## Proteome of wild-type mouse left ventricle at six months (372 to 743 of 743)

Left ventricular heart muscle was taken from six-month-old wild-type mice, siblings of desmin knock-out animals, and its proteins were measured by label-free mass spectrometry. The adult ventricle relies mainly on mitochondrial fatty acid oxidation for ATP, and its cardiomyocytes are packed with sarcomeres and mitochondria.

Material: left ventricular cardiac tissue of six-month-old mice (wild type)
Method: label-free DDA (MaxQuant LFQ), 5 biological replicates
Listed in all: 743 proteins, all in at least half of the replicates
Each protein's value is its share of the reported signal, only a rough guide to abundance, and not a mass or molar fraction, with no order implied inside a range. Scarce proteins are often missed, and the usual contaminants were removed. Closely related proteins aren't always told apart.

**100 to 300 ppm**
Gene	Protein name
Abcb8	Mitochondrial potassium channel ATP-binding subunit
Acad8	Isobutyryl-CoA dehydrogenase, mitochondrial
Acad9	Complex I assembly factor ACAD9, mitochondrial
Acsf2	Medium-chain acyl-CoA ligase ACSF2, mitochondrial
Actn4	Alpha-actinin-4
Adh5/Adh7	Alcohol dehydrogenase class-3
Ak4	Adenylate kinase 4, mitochondrial
Apobec2	C->U-editing enzyme APOBEC-2
Atad1	Outer mitochondrial transmembrane helix translocase
Atp1a2/Atp1a3	Sodium/potassium-transporting ATPase subunit alpha-2
Auh	Methylglutaconyl-CoA hydratase, mitochondrial
Bcam	Basal cell adhesion molecule
Bphl	Serine hydrolase BPHL
Cap2	Adenylyl cyclase-associated protein 2
Cavin4	Caveolae-associated protein 4
Cct4	T-complex protein 1 subunit delta
Cct7	T-complex protein 1 subunit eta
Cdh2	Cadherin-2
Ces1d	Carboxylesterase 1D
Clic4	Chloride intracellular channel protein 4
Cltc	Clathrin heavy chain 1
Col6a1	Collagen alpha-1(VI) chain
Col6a3	Collagen, type VI, alpha 3
Coq5	2-methoxy-6-polyprenyl-1,4-benzoquinol methylase, mitochondrial
Ctnnb1	Catenin beta-1
Cyb5r3	NADH-cytochrome b5 reductase 3
Dcn	Decorin
Dglucy	D-glutamate cyclase, mitochondrial
Dnm1l	Dynamin-1-like protein
Dnpep	Aspartyl aminopeptidase
Dpysl2	Dihydropyrimidinase-related protein 2
Dync1h1	Cytoplasmic dynein 1 heavy chain 1
Eif4a2	Eukaryotic initiation factor 4A-II
Ethe1	Persulfide dioxygenase ETHE1, mitochondrial
Fhl1	Four and a half LIM domains protein 1
Fkbp4	Peptidyl-prolyl cis-trans isomerase FKBP4
Fth1	Ferritin heavy chain
Gdi2	Rab GDP dissociation inhibitor beta
Gfm1	Elongation factor G, mitochondrial
Glud1	Glutamate dehydrogenase 1, mitochondrial
Gnb2	Guanine nucleotide-binding protein G(I)/G(S)/G(T) subunit beta-2
Gpd1	Glycerol-3-phosphate dehydrogenase [NAD(+)], cytoplasmic
Gpx3	Glutathione peroxidase 3
Grpel1	GrpE protein homolog 1, mitochondrial
H1-0	Histone H1.0
Hagh	Hydroxyacylglutathione hydrolase, mitochondrial
Hhatl	Protein-cysteine N-palmitoyltransferase HHAT-like protein
Hibadh	3-hydroxyisobutyrate dehydrogenase, mitochondrial
Hnrnpab	Heterogeneous nuclear ribonucleoprotein A/B
Hnrnpk	Heterogeneous nuclear ribonucleoprotein K
Hsd17b4	Peroxisomal multifunctional enzyme type 2
Hsp90aa1	Heat shock protein HSP 90-alpha
Hsp90b1	Endoplasmin
Iars2	Isoleucine--tRNA ligase, mitochondrial
Idh1	Isocitrate dehydrogenase [NADP] cytoplasmic
Impa1	Inositol monophosphatase 1
Kyat3	Kynurenine--oxoglutarate transaminase 3
Lama2	Laminin subunit alpha-2
Lamb1	Laminin subunit beta-1
Lap3	Cytosol aminopeptidase
Letm1	Mitochondrial proton/calcium exchanger protein
Macrod1	ADP-ribose glycohydrolase MACROD1
Mmut	Methylmalonyl-CoA mutase, mitochondrial
Mpi	Mannose-6-phosphate isomerase
Msn	Moesin
Msrb2	Methionine-R-sulfoxide reductase B2, mitochondrial
Myl12b	Myosin regulatory light chain 12B
Myl6	Myosin light polypeptide 6
Myot	Myotilin
Nampt	Nicotinamide phosphoribosyltransferase
Ndufa2	NADH dehydrogenase [ubiquinone] 1 alpha subcomplex subunit 2
Ndufc2	NADH dehydrogenase [ubiquinone] 1 subunit C2
Nit2	Omega-amidase NIT2
Npepps	Puromycin-sensitive aminopeptidase
Nt5c3a	Cytosolic 5'-nucleotidase 3A
Opa1	Dynamin-like GTPase OPA1, mitochondrial
Otub1	Ubiquitin thioesterase OTUB1
P4hb	Protein disulfide-isomerase
Pabpc4	Polyadenylate-binding protein
Pacsin2	Protein kinase C and casein kinase substrate in neurons protein 2
Pc	Pyruvate carboxylase, mitochondrial
Pcbp1	Poly(rC)-binding protein 1
Pgm5	Phosphoglucomutase-like protein 5
Pgp	Glycerol-3-phosphate phosphatase
Pls3	Plastin-3
Pmm2	Phosphomannomutase 2
Pmpcb	Mitochondrial-processing peptidase subunit beta
Ppa2	Inorganic pyrophosphatase 2, mitochondrial
Ppia	Peptidyl-prolyl cis-trans isomerase A
Ppp1cb/Ppp1cc	Serine/threonine-protein phosphatase PP1-beta catalytic subunit
Prkar1a	cAMP-dependent protein kinase type I-alpha regulatory subunit
Psma5	Proteasome subunit alpha type-5
Psma7/Psma8	Proteasome subunit alpha type-7
Psme1	Proteasome activator complex subunit 1
Rab1b	Ras-related protein Rab-1B
Rab2a/Rab2b	Ras-related protein Rab-2A
Rab7a	Ras-related protein Rab-7a
Rac1/Rac3	Ras-related C3 botulinum toxin substrate 1
Reep5	Receptor expression-enhancing protein
Rpl23a	Large ribosomal subunit protein uL23
Rpl27a	Large ribosomal subunit protein uL15
Rpl5	Large ribosomal subunit protein uL18
Rplp0	Large ribosomal subunit protein uL10
Rps12	Small ribosomal subunit protein eS12
Rps13	Small ribosomal subunit protein uS15
Rps15a	Small ribosomal subunit protein uS8
Sccpdh	Saccharopine dehydrogenase-like oxidoreductase
Serpina1e	Alpha-1-antitrypsin 1-5
Serpinh1	Serpin H1
Slmap	Sarcolemmal membrane-associated protein
Spr	Sepiapterin reductase
Sqor	Sulfide:quinone oxidoreductase, mitochondrial
St13	Hsc70-interacting protein
Taco1	Translational activator of cytochrome c oxidase 1
Tcp1	T-complex protein 1 subunit alpha
Timm9	Mitochondrial import inner membrane translocase subunit Tim9
Tln1	Talin-1
Tmem65	Transmembrane protein 65
Tns1	Tensin-1
Trap1	Heat shock protein 75 kDa, mitochondrial
Txnl1	Thioredoxin-like protein 1
Uqcrh	Cytochrome b-c1 complex subunit 6, mitochondrial
Vapb	Vesicle-associated membrane protein-associated protein B
Vps35	Vacuolar protein sorting-associated protein 35

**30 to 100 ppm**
Gene name	Protein
Aamdc	Mth938 domain-containing protein
Acad11	Acyl-CoA dehydrogenase family member 11
Actr3	Actin-related protein 3
Adss1	Adenylosuccinate synthetase isozyme 1
Afg3l2	Mitochondrial inner membrane m-AAA protease component AFG3L2
Aldh7a1	Alpha-aminoadipic semialdehyde dehydrogenase
Aldh9a1	4-trimethylaminobutyraldehyde dehydrogenase
Ank2	Ankyrin-2
Anxa3	Annexin A3
Ap2a2	AP-2 complex subunit alpha-2
Apoh	Beta-2-glycoprotein 1
Arhgdia	Rho GDP-dissociation inhibitor 1
Arpc2	Actin-related protein 2/3 complex subunit 2
Arpc4	Actin-related protein 2/3 complex subunit 4
Art3	Ecto-ADP-ribosyltransferase 3
Asrgl1	Isoaspartyl peptidase/L-asparaginase
Atad3a	ATPase family AAA domain-containing protein 3A
Atic	Bifunctional purine biosynthesis protein ATIC
Atpaf2	ATP synthase mitochondrial F1 complex assembly factor 2
Bcl2l13	Bcl-2-like protein 13
Blvra	Biliverdin reductase A
Bpnt1	3'(2'),5'-bisphosphate nucleotidase 1
Cacna2d1	Voltage-dependent calcium channel subunit alpha-2/delta-1
Cald1	Caldesmon 1
Camk2d/Camk2a	Calcium/calmodulin-dependent protein kinase type II subunit delta
Cand2	Cullin-associated NEDD8-dissociated protein 2
Cap1	Adenylyl cyclase-associated protein 1
Capns1	Calpain small subunit 1
Cars2	Probable cysteine--tRNA ligase, mitochondrial
Cbr1/Cbr3	Carbonyl reductase [NADPH] 1
Cbr4	3-oxoacyl-[acyl-carrier-protein] reductase
Ccdc141	Coiled-coil domain-containing protein 141
Cct2	T-complex protein 1 subunit beta
Cct3	T-complex protein 1 subunit gamma
Cct6a/Cct6b	T-complex protein 1 subunit zeta
Cct8	T-complex protein 1 subunit theta
Cdh13	Cadherin-13
Ces1c	Carboxylesterase 1C
Ckb	Creatine kinase B-type
Cluh	Clustered mitochondria protein homolog
Cmbl	Carboxymethylenebutenolidase homolog
Cmpk1	UMP-CMP kinase
Cmya5	Cardiomyopathy-associated protein 5
Cndp2	Cytosolic non-specific dipeptidase
Cobll1	Cordon-bleu protein-like 1
Col15a1	Collagen alpha-1(XV) chain
Col6a2	Collagen alpha-2(VI) chain
Coq3	Ubiquinone biosynthesis O-methyltransferase, mitochondrial
Cox6c	Cytochrome c oxidase subunit 6C
Ctnna3	Catenin alpha-3
Dars1	Aspartate--tRNA ligase, cytoplasmic
Ddost	Dolichyl-diphosphooligosaccharide--protein glycosyltransferase 48 kDa subunit
Ddx1	ATP-dependent RNA helicase DDX1
Ddx17/Ddx5	Probable ATP-dependent RNA helicase DDX17
Dnm2/Dnm1	Dynamin-2
Dsg2	Desmoglein-2
Dync1li1	Cytoplasmic dynein 1 light intermediate chain 1
Ehd1	EH domain-containing protein 1
Eif2s3y	Eukaryotic translation initiation factor 2 subunit 3, Y-linked
Eif3b	Eukaryotic translation initiation factor 3 subunit B
Eif3e	Eukaryotic translation initiation factor 3 subunit E
Eml2	Echinoderm microtubule-associated protein-like 2
Eprs1	Bifunctional glutamate/proline--tRNA ligase
F13a1	Coagulation factor XIII A chain
Fah	Fumarylacetoacetase
Fahd2a	Oxaloacetate tautomerase Fahd2a, mitochondrial
Fam162a	Protein FAM162A
Fbn1	Fibrillin-1
Fbp2	Fructose-1,6-bisphosphatase isozyme 2
Fech	Ferrochelatase, mitochondrial
Fgg	Fibrinogen gamma chain
Flna	Filamin-A
Fubp1	Far upstream element-binding protein 1
Fundc2	FUN14 domain-containing protein 2
Glo1	Lactoylglutathione lyase
Gnai2/Gnai1	Guanine nucleotide-binding protein G(i) subunit alpha-2
Gpx4	Phospholipid hydroperoxide glutathione peroxidase GPX4
Gsk3b	Glycogen synthase kinase-3 beta
Gsn	Gelsolin
Gsr	Glutathione reductase, mitochondrial
Gstz1	Maleylacetoacetate isomerase
Hars1/Hars2	Histidine--tRNA ligase, cytoplasmic
Hnrnph2/Hnrnph1	Heterogeneous nuclear ribonucleoprotein H2
Hnrnpu	Heterogeneous nuclear ribonucleoprotein U
Hrg	Histidine-rich glycoprotein
Iba57	Iron-sulfur cluster assembly factor IBA57, mitochondrial
Ighm	Immunoglobulin heavy constant mu
Impa2	Inositol monophosphatase 2
Ipo5	Importin-5
Ipo7	Importin-7
Itga7	Integrin alpha-7
Itih4	Inter alpha-trypsin inhibitor, heavy chain 4
Klhl41	Kelch-like protein 41
Kpna3/Kpna4	Importin subunit alpha-4
L2hgdh	L-2-hydroxyglutarate dehydrogenase, mitochondrial
Lamb2	Laminin subunit beta-2
Lars2	Probable leucine--tRNA ligase, mitochondrial
Limch1	LIM and calponin homology domains-containing protein 1
Lta4h	Leukotriene A-4 hydrolase
Macroh2a1	Core histone macro-H2A.1
Map4	Microtubule-associated protein 4
Mcur1	Mitochondrial calcium uniporter regulator 1
Mfn1	Mitofusin-1
Mif	Macrophage migration inhibitory factor
Mlip	Muscular LMNA-interacting protein
Mrpl41	Large ribosomal subunit protein mL41
Mthfd1	C-1-tetrahydrofolate synthase, cytoplasmic
Mtnd4	NADH-ubiquinone oxidoreductase chain 4
Mtx1	Metaxin-1
Myh11	Myosin-11
Myh9	Myosin-9
Mylk	Myosin light chain kinase, smooth muscle
Mylk3	Myosin light chain kinase 3
Myo1c	Unconventional myosin-Ic
Mypn	Myopalladin
Nap1l4	Nucleosome assembly protein 1-like 4
Naxd	ATP-dependent (S)-NAD(P)H-hydrate dehydratase
Ncl	Nucleolin
Ndufa11	NADH dehydrogenase [ubiquinone] 1 alpha subcomplex subunit 11
Ndufa8	NADH dehydrogenase [ubiquinone] 1 alpha subcomplex subunit 8
Nedd4/Nedd4l	E3 ubiquitin-protein ligase NEDD4
Nexn	Nexilin
Nfs1	Cysteine desulfurase
Nfu1	NFU1 iron-sulfur cluster scaffold homolog, mitochondrial
Nol3	Nucleolar protein 3
Nrap	Nebulin-related-anchoring protein
Nsfl1c	NSFL1 cofactor p47
Nudt8	Mitochondrial coenzyme A diphosphatase NUDT8
Ola1	Obg-like ATPase 1
Oxnad1	Oxidoreductase NAD-binding domain-containing protein 1
Oxsr1	Serine/threonine-protein kinase OSR1
Pafah1b1	Platelet-activating factor acetylhydrolase IB subunit beta
Paics	Bifunctional phosphoribosylaminoimidazole carboxylase/phosphoribosylaminoimidazole succinocarboxamide synthetase
Pakap	PALM2-AKAP2 fusion protein
Palld	Palladin
Pcmt1	Protein-L-isoaspartate(D-aspartate) O-methyltransferase
Pdcd6ip	Programmed cell death 6-interacting protein
Pdk1	[Pyruvate dehydrogenase (acetyl-transferring)] kinase isozyme 1, mitochondrial
Pfkl	ATP-dependent 6-phosphofructokinase, liver type
Pfkp	ATP-dependent 6-phosphofructokinase, platelet type
Pitrm1	Presequence protease, mitochondrial
Plg	Plasminogen
Plin3	Perilipin-3
Pm20d2	Xaa-Arg dipeptidase
Pmpca	Mitochondrial-processing peptidase subunit alpha
Ppa1	Inorganic pyrophosphatase
Ppib	Peptidyl-prolyl cis-trans isomerase B
Ppp1r3a	Protein phosphatase 1 regulatory subunit 3A
Ppp2r1a	Serine/threonine-protein phosphatase 2A 65 kDa regulatory subunit A alpha isoform
Prkaca/Prkacb	cAMP-dependent protein kinase catalytic subunit alpha
Prune1	Exopolyphosphatase PRUNE1
Psma3	Proteasome subunit alpha type-3
Psma4	Proteasome subunit alpha type-4
Psmc2	26S proteasome regulatory subunit 7
Psmc3	26S proteasome regulatory subunit 6A
Psmc6	26S proteasome regulatory subunit 10B
Psmd11	26S proteasome non-ATPase regulatory subunit 11
Psmd2	26S proteasome non-ATPase regulatory subunit 2
Psmd3	26S proteasome non-ATPase regulatory subunit 3
Psmd8	26S proteasome non-ATPase regulatory subunit 8
Ptgr3	Prostaglandin reductase-3
Rmdn1	Regulator of microtubule dynamics protein 1
Rpl17	Large ribosomal subunit protein uL22
Rpl18	Large ribosomal subunit protein eL18
Rpl18a	Large ribosomal subunit protein eL20
Rpl27	Large ribosomal subunit protein eL27
Rpl4	Large ribosomal subunit protein uL4
Rpl7	Large ribosomal subunit protein uL30
Rpl7a	Large ribosomal subunit protein eL8
Rps16	Small ribosomal subunit protein uS9
Rps18	Small ribosomal subunit protein uS13
Rps19	Small ribosomal subunit protein eS19
Rps4x	Small ribosomal subunit protein eS4
Rps9	Small ribosomal subunit protein uS4
Rtcb	RNA-splicing ligase RtcB homolog
Sar1a	Small COPII coat GTPase SAR1A
Sdr39u1	Epimerase family protein SDR39U1
Selenbp1/Selenbp2	Methanethiol oxidase
Septin7	Septin-7
Septin9	Septin-9
Serpina1d	Alpha-1-antitrypsin 1-4
Serpinf2	Alpha-2-antiplasmin
Sgcb	Beta-sarcoglycan
Slc4a1	Band 3 anion transport protein
Smyd1	Histone-lysine N-methyltransferase Smyd1
Snta1	Alpha-1-syntrophin
Speg	Striated muscle-specific serine/threonine-protein kinase
Stip1	Stress-induced-phosphoprotein 1
Svil	Supervillin
Syncrip	Heterogeneous nuclear ribonucleoprotein Q
Synpo	Synaptopodin
Synpo2	Synaptopodin-2
Synpo2l	Synaptopodin 2-like protein
Tagln	Transgelin
Taldo1	Transaldolase
Tha1	L-threonine aldolase
Tkt	Transketolase
Tln2	Talin-2
Tmed10	Transmembrane emp24 domain-containing protein 10
Tpp2	Tripeptidyl-peptidase 2
Trim72	Tripartite motif-containing protein 72
Ttc38	Tetratricopeptide repeat protein 38
Txnrd1	Thioredoxin reductase 1, cytoplasmic
Ube2k	Ubiquitin-conjugating enzyme E2 K
Ube2m	NEDD8-conjugating enzyme Ubc12
Unc45b	Protein unc-45 homolog B
Uso1	General vesicular transport factor p115
Usp14	Ubiquitin carboxyl-terminal hydrolase 14
Usp5	Ubiquitin carboxyl-terminal hydrolase 5
Vps26a	Vacuolar protein sorting-associated protein 26A
Vps29	Vacuolar protein sorting-associated protein 29
Vwa5a	von Willebrand factor A domain-containing protein 5A
Xirp1	Xin actin-binding repeat-containing protein 1

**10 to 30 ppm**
Gene name	Protein
Aco1	Cytoplasmic aconitate hydratase
Adh1	Alcohol dehydrogenase 1
Agk	Acylglycerol kinase, mitochondrial
Aldh1a1	Aldehyde dehydrogenase 1A1
Apmap	Adipocyte plasma membrane-associated protein
Bzw2	eIF5-mimic protein 1
C1qbp	Complement component 1 Q subcomponent-binding protein, mitochondrial
Cops7a	COP9 signalosome complex subunit 7a
Coq10a	Coenzyme Q-binding protein COQ10 homolog B, mitochondrial
Cpt1a	Carnitine O-palmitoyltransferase 1, liver isoform
Ddx39b/Ddx39a	Spliceosome RNA helicase Ddx39b
Dysf	Dysferlin
Efhd2	EF-hand domain-containing protein D2
Eif2s1	Eukaryotic translation initiation factor 2 subunit 1
Fn1	Fibronectin
Glrx	Glutaredoxin-1
Gpc1	Glypican-1
Hspa12b/Hspa12a	Heat shock 70 kDa protein 12B
Hspb3	Heat shock protein beta-3
Lamp2	Lysosome-associated membrane glycoprotein 2
Lnpep	Leucyl-cystinyl aminopeptidase
Mmab	Corrinoid adenosyltransferase MMAB
Npepl1	Probable aminopeptidase NPEPL1
Nt5c2	Cytosolic purine 5'-nucleotidase
Opa3	Optic atrophy 3 protein homolog
Pdia4	Protein disulfide-isomerase A4
Rhot1	Mitochondrial Rho GTPase 1
Rrad	GTP-binding protein RAD
Scrn3	Secernin-3
Septin2	Septin-2
Suox	Sulfite oxidase, mitochondrial
Tigar	Fructose-2,6-bisphosphatase TIGAR
Xdh	Xanthine dehydrogenase/oxidase
Xirp2	Xin actin-binding repeat-containing protein 2

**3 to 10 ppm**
Gene	Name
Serpina3n/Serpina3g	Serine protease inhibitor A3N